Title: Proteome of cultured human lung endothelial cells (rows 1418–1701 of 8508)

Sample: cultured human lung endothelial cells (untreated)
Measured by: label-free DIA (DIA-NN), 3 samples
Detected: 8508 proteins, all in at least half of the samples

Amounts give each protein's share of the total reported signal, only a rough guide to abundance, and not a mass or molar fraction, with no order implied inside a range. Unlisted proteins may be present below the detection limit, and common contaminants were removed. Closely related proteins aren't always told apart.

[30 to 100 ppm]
gene	name
AAMDC	Mth938 domain-containing protein
ABCF2	ATP-binding cassette sub-family F member 2
ABI3	ABI gene family member 3
ACAD9	Complex I assembly factor ACAD9, mitochondrial
ACE	Angiotensin-converting enzyme
ACSL3	Fatty acid CoA ligase Acsl3
ACTA1	Actin, alpha skeletal muscle
ACTL6A	Actin-like protein 6A
ADA	Adenosine deaminase
ADSL	Adenylosuccinate lyase
AFG2B	ATPase family gene 2 protein homolog B
AGK	Acylglycerol kinase, mitochondrial
AIDA	Axin interactor, dorsalization-associated protein
ALDH3A2	Aldehyde dehydrogenase family 3 member A2
APEH	Acylamino-acid-releasing enzyme
APOE	Apolipoprotein E
ARHGAP17	Rho GTPase-activating protein 17
ARID1B	AT-rich interactive domain-containing protein 1B
ARNT	Aryl hydrocarbon receptor nuclear translocator
ARPIN	Arpin
ARPP19	cAMP-regulated phosphoprotein 19
ATAD3B/ATAD3A	ATPase family AAA domain-containing protein 3B
ATXN2L	Ataxin-2-like protein
BCAR1	Breast cancer anti-estrogen resistance protein 1
BCAT2	Branched-chain-amino-acid aminotransferase, mitochondrial
BGN	Biglycan
BIN1	Myc box-dependent-interacting protein 1
C11orf68	UPF0696 protein C11orf68
CACYBP	Calcyclin-binding protein
CAMK2D	Calcium/calmodulin-dependent protein kinase type II subunit delta
CASP3	Caspase-3
CAT	Catalase
CCAR1	Cell division cycle and apoptosis regulator protein 1
CCDC47	PAT complex subunit CCDC47
CCDC6	Coiled-coil domain-containing protein 6
CDC5L	Cell division cycle 5-like protein
CHCHD2	Coiled-coil-helix-coiled-coil-helix domain-containing protein 2
CHMP4B	Charged multivesicular body protein 4b
CHORDC1	Cysteine and histidine-rich domain-containing protein 1
CNP	2',3'-cyclic-nucleotide 3'-phosphodiesterase
COL5A1	Collagen alpha-1(V) chain
COPS6	COP9 signalosome complex subunit 6
CPNE3	Copine-3
CPOX	Oxygen-dependent coproporphyrinogen-III oxidase, mitochondrial
CPT2	Carnitine O-palmitoyltransferase 2, mitochondrial
CRTAP	Cartilage-associated protein
CSNK1A1	Casein kinase I isoform alpha
CTNNBL1	Beta-catenin-like protein 1
CUL4B	Cullin-4B
CZIB	CXXC motif containing zinc binding protein
DAB2	Disabled homolog 2
DCAKD	Dephospho-CoA kinase domain-containing protein
DCTN3	Dynactin subunit 3
DDB2	DNA damage-binding protein 2
DDX19A/DDX19B	ATP-dependent RNA helicase DDX19A
DERL1	Derlin-1
DKC1	H/ACA ribonucleoprotein complex subunit DKC1
DLAT	Dihydrolipoyllysine-residue acetyltransferase component of pyruvate dehydrogenase complex, mitochondrial
DNAJA1	DnaJ homolog subfamily A member 1
DNAJA2	DnaJ homolog subfamily A member 2
DOCK3/DOCK4	Dedicator of cytokinesis protein 3
DOCK9	Dedicator of cytokinesis protein 9
DPP7	Dipeptidyl peptidase 2
DRG1	Developmentally-regulated GTP-binding protein 1
EBP	3-beta-hydroxysteroid-Delta(8),Delta(7)-isomerase
ECH1	Delta(3,5)-Delta(2,4)-dienoyl-CoA isomerase, mitochondrial
ECI2	Enoyl-CoA delta isomerase 2
EDNRB	Endothelin receptor type B
EFL1	Elongation factor-like GTPase 1
EIF1AX	Eukaryotic translation initiation factor 1A, X-chromosomal
EIF2A	Eukaryotic translation initiation factor 2A
EIF3I	Eukaryotic translation initiation factor 3 subunit I
EIF3J	Eukaryotic translation initiation factor 3 subunit J
ENDOD1	Endonuclease domain-containing 1 protein
EPB41L2	Band 4.1-like protein 2
EPHA2	Ephrin type-A receptor 2
EPHX1	Epoxide hydrolase 1
ERBIN	Erbin
FAM107B	Protein FAM107B
FAM114A1	Protein NOXP20
FAM120A	Constitutive coactivator of PPAR-gamma-like protein 1
FAM162A	Protein FAM162A
FBN1	Fibrillin-1
FERMT2	Fermitin family homolog 2
FLOT1	Flotillin-1
FTH1	Ferritin heavy chain
GALE	UDP-glucose 4-epimerase
GALNT2	Polypeptide N-acetylgalactosaminyltransferase 2
GFM1	Elongation factor G, mitochondrial
GFPT1	Glutamine--fructose-6-phosphate aminotransferase [isomerizing] 1
GFUS	GDP-L-fucose synthase
GGH	Gamma-glutamyl hydrolase
GNAS	Guanine nucleotide-binding protein G(s) subunit alpha isoforms short
GORASP2	Golgi reassembly-stacking protein 2
GSDMD	Gasdermin-D
GSPT1/GSPT2	Eukaryotic peptide chain release factor GTP-binding subunit ERF3A
GTF2I	General transcription factor II-I
HADH	Hydroxyacyl-coenzyme A dehydrogenase, mitochondrial
HAS1	Hyaluronan synthase 1
HCFC1	Host cell factor 1
HDAC2	Histone deacetylase 2
HERC4	Probable E3 ubiquitin-protein ligase HERC4
HIP1R	Huntingtin-interacting protein 1-related protein
HLA-C	HLA class I histocompatibility antigen, C alpha chain
HSD17B12	Very-long-chain 3-oxoacyl-CoA reductase
HSPA4L	Heat shock 70 kDa protein 4L
HTRA2	Serine protease HTRA2, mitochondrial
HYI	Putative hydroxypyruvate isomerase
IARS2	Isoleucine--tRNA ligase, mitochondrial
IDH3A	Isocitrate dehydrogenase [NAD] subunit alpha, mitochondrial
IGF2BP1	Insulin-like growth factor 2 mRNA-binding protein 1
IGF2R	Cation-independent mannose-6-phosphate receptor
INF2	Inverted formin-2
ITGB3	Integrin beta-3
KDM5C	Lysine-specific demethylase 5C
KIF1B	Kinesin-like protein KIF1B
KTN1	Kinectin
LANCL1	Glutathione S-transferase LANCL1
LBR	Delta(14)-sterol reductase LBR
LIMS3/LIMS4	LIM and senescent cell antigen-like-containing domain protein 3
LRRC40	Leucine-rich repeat-containing protein 40
MAGT1	Dolichyl-diphosphooligosaccharide--protein glycosyltransferase subunit MAGT1
MAVS	Mitochondrial antiviral-signaling protein
MDK	Midkine
MOB1B/MOB1A	MOB kinase activator 1B
MOB4	MOB-like protein phocein
MRPL22	Large ribosomal subunit protein uL22m
MRPL34	Large ribosomal subunit protein bL34m
MRPL37	Large ribosomal subunit protein mL37
MT-CO1	Cytochrome c oxidase subunit 1
MTHFD1L	Monofunctional C1-tetrahydrofolate synthase, mitochondrial
MYBBP1A	Myb-binding protein 1A
MYCT1	Myc target protein 1
MYEF2	Myelin expression factor 2
MYO1B	Unconventional myosin-Ib
MYO1D	Unconventional myosin-Id
NAGA	Alpha-N-acetylgalactosaminidase
NCOR2	Nuclear receptor corepressor 2
NDC80	Kinetochore protein NDC80 homolog
NDUFA12	NADH dehydrogenase [ubiquinone] 1 alpha subcomplex subunit 12
NDUFA13	NADH dehydrogenase [ubiquinone] 1 alpha subcomplex subunit 13
NDUFA2	NADH dehydrogenase [ubiquinone] 1 alpha subcomplex subunit 2
NDUFAF2	NADH dehydrogenase [ubiquinone] 1 alpha subcomplex assembly factor 2
NDUFC2	NADH dehydrogenase [ubiquinone] 1 subunit C2
NDUFS7	NADH dehydrogenase [ubiquinone] iron-sulfur protein 7, mitochondrial
NOMO1/NOMO2	BOS complex subunit NOMO1
NOP2	28S rRNA (cytosine(4447)-C(5))-methyltransferase
NOP56	Nucleolar protein 56
NOVA1/NOVA2	RNA-binding protein Nova-1
NOVA2	RNA-binding protein Nova-2
NPTN	Neuroplastin
NTMT1	N-terminal Xaa-Pro-Lys N-methyltransferase 1
NUBP1	Cytosolic Fe-S cluster assembly factor NUBP1
NUP205	Nuclear pore complex protein Nup205
NUP214	Nuclear pore complex protein Nup214
NUP50	Nuclear pore complex protein Nup50
NUP98	Nuclear pore complex protein Nup98-Nup96
OCIAD1	OCIA domain-containing protein 1
OVCA2	Esterase OVCA2
P3H3	Prolyl 3-hydroxylase 3
PABPN1	Polyadenylate-binding protein 2
PAIP1	Polyadenylate-binding protein-interacting protein 1
PAK3/PAK1/PAK2	Serine/threonine-protein kinase PAK 3
PARVA	Alpha-parvin
PCYT1A	Choline-phosphate cytidylyltransferase A
PDAP1	28 kDa heat- and acid-stable phosphoprotein
PDCD4	Programmed cell death protein 4
PELP1	Proline-, glutamic acid- and leucine-rich protein 1
PFDN4	Prefoldin subunit 4
PFDN5	Prefoldin subunit 5
PFKM	ATP-dependent 6-phosphofructokinase, muscle type
PGAM5	Serine/threonine-protein phosphatase PGAM5, mitochondrial
PIN1	Peptidyl-prolyl cis-trans isomerase NIMA-interacting 1
PLCB3	1-phosphatidylinositol 4,5-bisphosphate phosphodiesterase beta-3
PLCG1	1-phosphatidylinositol 4,5-bisphosphate phosphodiesterase gamma-1
POFUT1	GDP-fucose protein O-fucosyltransferase 1
PPIC	Peptidyl-prolyl cis-trans isomerase C
PPIH	Peptidyl-prolyl cis-trans isomerase H
PPIL1	Peptidyl-prolyl cis-trans isomerase-like 1
PPP1R12A	Protein phosphatase 1 regulatory subunit 12A
PPT1	Palmitoyl-protein thioesterase 1
PQBP1	Polyglutamine-binding protein 1
PRPF40A	Pre-mRNA-processing factor 40 homolog A
PRPF6	Pre-mRNA-processing factor 6
PSAT1	Phosphoserine aminotransferase
PTBP2	Polypyrimidine tract-binding protein 2
PTK2	Focal adhesion kinase 1
PTPN11	Tyrosine-protein phosphatase non-receptor type 11
PTPRB	Receptor-type tyrosine-protein phosphatase beta
PTRHD1	Putative peptidyl-tRNA hydrolase PTRHD1
PVR	Poliovirus receptor
PXN	Paxillin
RAB13	Ras-related protein Rab-13
RAB1A	Ras-related protein Rab-1A
RAB2A/RAB2B	Ras-related protein Rab-2A
RAB5A	Ras-related protein Rab-5A
RAB5B	Ras-related protein Rab-5B
RABIF	Guanine nucleotide exchange factor MSS4
RAD23A	UV excision repair protein RAD23 homolog A
RALB	Ras-related protein Ral-B
RANBP2	E3 SUMO-protein ligase RanBP2
RBM12	RNA-binding protein 12
RELA	Transcription factor p65
RMDN3	Regulator of microtubule dynamics protein 3
RPA2	Replication protein A 32 kDa subunit
RTN3	Reticulon-3
SAE1	SUMO-activating enzyme subunit 1
SDHA	Succinate dehydrogenase [ubiquinone] flavoprotein subunit, mitochondrial
SEC16A	Protein transport protein Sec16A
SEC23IP	SEC23-interacting protein
SEPTIN11	Septin-11
SERPINB8	Serpin B8
SF3A1	Splicing factor 3A subunit 1
SF3B6	Splicing factor 3B subunit 6
SHANK3	SH3 and multiple ankyrin repeat domains protein 3
SIAE	Sialate O-acetylesterase
SLC1A5	Neutral amino acid transporter B(0)
SLC25A22	Mitochondrial glutamate carrier 1
SLC3A2	Amino acid transporter heavy chain SLC3A2
SLK	STE20-like serine/threonine-protein kinase
SLX9	Ribosome biogenesis protein SLX9 homolog
SMU1	WD40 repeat-containing protein SMU1
SNX1	Sorting nexin-1
SNX2	Sorting nexin-2
SNX6	Sorting nexin-6
SNX9	Sorting nexin-9
SORBS3	Vinexin
SORD	Sorbitol dehydrogenase
SP100	Nuclear autoantigen Sp-100
SPCS2	Signal peptidase complex subunit 2
SPTLC1	Serine palmitoyltransferase 1
SRPRA	Signal recognition particle receptor subunit alpha
SRSF2	Serine/arginine-rich splicing factor 2
STAB1	Stabilin-1
STARD3NL	STARD3 N-terminal-like protein
STAT1	Signal transducer and activator of transcription 1-alpha/beta
STK24	Serine/threonine-protein kinase 24
SUCLG2	Succinate--CoA ligase [GDP-forming] subunit beta, mitochondrial
SUGT1	Protein SGT1 homolog
SULT1B1	Sulfotransferase 1B1
SVIL	Supervillin
SYNM	Synemin
TAGLN	Transgelin
TAPBP	Tapasin
TBCB	Tubulin-folding cofactor B
TCIRG1	V-type proton ATPase 116 kDa subunit a 3
TES	Testin
TFAM	Transcription factor A, mitochondrial
TFG	Protein TFG
TFRC	Transferrin receptor protein 1
TIAL1	Nucleolysin TIAR
TIE1	Tyrosine-protein kinase receptor Tie-1
TM9SF4	Transmembrane 9 superfamily member 4
TMED2	Transmembrane emp24 domain-containing protein 2
TMED5	Transmembrane emp24 domain-containing protein 5
TOMM40	Mitochondrial import receptor subunit TOM40 homolog
TP53BP1	TP53-binding protein 1
TPM2	Tropomyosin beta chain
TPP2	Tripeptidyl-peptidase 2
TPR	Nucleoprotein TPR
TRAP1	Heat shock protein 75 kDa, mitochondrial
TRAPPC3	Trafficking protein particle complex subunit 3
TRIP10	Cdc42-interacting protein 4
TST	Thiosulfate sulfurtransferase
TTC1	Tetratricopeptide repeat protein 1
TWF1	Twinfilin-1
TWF2	Twinfilin-2
UAP1L1	UDP-N-acetylhexosamine pyrophosphorylase-like protein 1
UBL5	Ubiquitin-like protein 5
UBXN1	UBX domain-containing protein 1
UGDH	UDP-glucose 6-dehydrogenase
UQCRQ	Cytochrome b-c1 complex subunit 8
USP10	Ubiquitin carboxyl-terminal hydrolase 10
VAMP2/VAMP3	Vesicle-associated membrane protein 2
VAMP3	Vesicle-associated membrane protein 3
VAV2	Guanine nucleotide exchange factor VAV2
VKORC1	Vitamin K epoxide reductase complex subunit 1
VKORC1L1	Vitamin K epoxide reductase complex subunit 1-like protein 1
VMA21	Vacuolar ATPase assembly integral membrane protein VMA21
VPS41	Vacuolar protein sorting-associated protein 41 homolog
VPS4A	Vacuolar protein sorting-associated protein 4A
VPS4B	Vacuolar protein sorting-associated protein 4B
ZMPSTE24	CAAX prenyl protease 1 homolog
ZNF185	Zinc finger protein 185